# MON1 (Vacuolar fusion protein MON1 homolog) in Arabidopsis thaliana

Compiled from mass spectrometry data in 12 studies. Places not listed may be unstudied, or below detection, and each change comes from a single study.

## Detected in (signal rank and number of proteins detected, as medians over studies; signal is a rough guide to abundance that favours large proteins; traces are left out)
* seed: #2600 of 7800 (1 study)
* root: #2400 of 6200 (2 studies, 1600 to 3300)
* seedling: #3900 of 6200 (4 studies, 1900 to 4400)

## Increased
* seeds of Arabidopsis thaliana accession Cvi-0 vs seeds of Arabidopsis thaliana accession Col-0; Cvi-0 vs Col-0, imbibed seeds, polysomal fraction: 2.6-fold (n=3)

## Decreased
* seeds of Arabidopsis thaliana accession Col-0; imbibed (48 h) vs freshly harvested seeds, polysomal fraction: 4-fold (n=3)
* seeds of Arabidopsis thaliana accession Cvi-0; imbibed (48 h) vs after-ripened seeds, monosomal fraction: 3.3-fold (n=3)
* Arabidopsis thaliana plants; carbon starvation vs control with carbon, in atg8 nine-gene mutant: quantified only in atg8 control (n=4)

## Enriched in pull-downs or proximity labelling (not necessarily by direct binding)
* anti-GFP pull-downs from leaves of adult Arabidopsis thaliana plants inoculated with Pseudomonas syringae pv. tomato DC3000 (HopZ1a); YFP-RH3 pull-down vs untransformed control, Pst DC3000 (HopZ1a) inoculated: quantified only in RH3 HopZ1a (n=3)
* streptavidin pull-downs from 10-day-old Arabidopsis thaliana seedlings; ACINUS-TurboID vs TurboID-YFP control: quantified only in ACINUS-TurboID (n=3)
* streptavidin pull-downs from 10-day-old Arabidopsis thaliana seedlings; PININ-TurboID vs TurboID-YFP control: quantified only in PININ-TurboID (n=3)
* streptavidin pull-downs from biotin-treated Arabidopsis thaliana seedlings expressing TurboID fusions; RSB-TurboID pull-down vs YFP-TurboID control: 4.6-fold (n=3)